== BP1446 (3-hydroxyisobutyryl-CoA hydrolase), Bordetella pertussis ==

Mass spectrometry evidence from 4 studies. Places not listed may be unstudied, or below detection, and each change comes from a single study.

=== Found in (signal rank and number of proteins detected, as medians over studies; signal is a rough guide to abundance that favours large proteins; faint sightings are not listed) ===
- cultured cells  no. 460 of 1500 (4 studies, 380 to 760)

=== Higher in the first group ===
- Bordetella pertussis Tohama I cultured in Steiner-Scholte medium; hfq deletion vs wild type, both in iron-depleted medium: 2.1× (n=4)

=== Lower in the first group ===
- Bordetella pertussis Tohama I cultured in Steiner-Scholte medium; iron-depleted vs iron-replete medium, wild type: 1.8× (n=4)